## Methionine aminopeptidase (METAP1) in Sus scrofa

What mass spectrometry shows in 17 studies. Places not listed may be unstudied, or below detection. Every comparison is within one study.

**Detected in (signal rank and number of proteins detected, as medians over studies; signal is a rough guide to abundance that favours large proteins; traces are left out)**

ileal contents  #55 of 270 (1 study)
pancreas  #1300 of 6500 (2 studies, 1200 to 1400)
pancreatic ductal organoids  #2000 of 8300 (1 study)
cecum  #1400 of 3500 (1 study)
skeletal muscle  #1400 of 3000 (1 study)
left ventricle  #1800 of 5000 (1 study)
duodenum  #1600 of 3500 (1 study)
right atrium  #2000 of 5200 (1 study)
jejunum  #1700 of 3500 (1 study)
stomach pylorus  #1600 of 3000 (1 study)
liver  #2200 of 5600 (1 study)
IPEC-J2 cells  #1400 of 2000 (1 study)
right ventricle  #2200 of 5000 (1 study)
left atrium  #2300 of 5200 (1 study)
peripheral blood mononuclear cells  #1700 of 2800 (1 study)
longissimus dorsi muscle  #2400 of 5100 (1 study)
heart left ventricle  #2400 of 3500 (1 study)
granulosa cells  #2700 of 4300 (1 study)
lung  #3100 of 4600 (1 study)
pituitary gland  #3700 of 6400 (1 study)
lung  #3900 of 6100 (1 study)
anterior pituitary cells  #4400 of 6400 (1 study)

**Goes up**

6 months vs 0 months old, large-body Lijiang pigs [longissimus dorsi muscle of large-body Lijiang pigs]: 3.1× (n=3)
6 months vs 0 months old, small-body Lijiang pigs [longissimus dorsi muscle of small-body Lijiang pigs]: 2.7× (n=3)

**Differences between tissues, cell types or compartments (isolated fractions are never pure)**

jejunum vs proximal colon [gastrointestinal mucus of adult pig]: 1.3× higher (n=3)